Title: PA14_71230 (Nuclear transport factor 2 family protein) in Pseudomonas aeruginosa

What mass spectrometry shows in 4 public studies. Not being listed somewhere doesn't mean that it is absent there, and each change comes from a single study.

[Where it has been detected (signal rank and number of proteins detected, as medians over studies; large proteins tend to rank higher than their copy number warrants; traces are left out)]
- pellicle biofilm [rank 640 of 1800 (1 study)]
- cultured cells [rank 1700 of 2600 (4 studies, 850 to 2200)]

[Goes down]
- Pseudomonas aeruginosa UCBPP-PA14 cells in MOPS minimal medium; nutrient-replete growth vs 48 h nitrogen starvation: 4.8-fold (n=4)